## Danio rerio tuba4l Tubulin alpha chain [Q6TGS5]

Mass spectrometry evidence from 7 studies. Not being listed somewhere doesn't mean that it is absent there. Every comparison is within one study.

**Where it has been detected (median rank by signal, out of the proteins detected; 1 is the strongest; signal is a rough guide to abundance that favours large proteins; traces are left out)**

  embryo; rank 220 of 2700 (2 studies, 24 to 410)
  endothelial cells; rank 480 of 2000 (1 study)
  larva; rank 950 of 3700 (2 studies, 760 to 1100)
  sperm; rank 1700 of 4700 (1 study)
  larval trunk; rank 2200 of 5700 (1 study)

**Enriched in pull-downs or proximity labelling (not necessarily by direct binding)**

  AHA-labeled (4 mM, 48 h) vs unlabeled control, in BONCAT (DBCO-agarose click) pull-downs from whole zebrafish larvae: quantified only in AHA 48 h (n=3)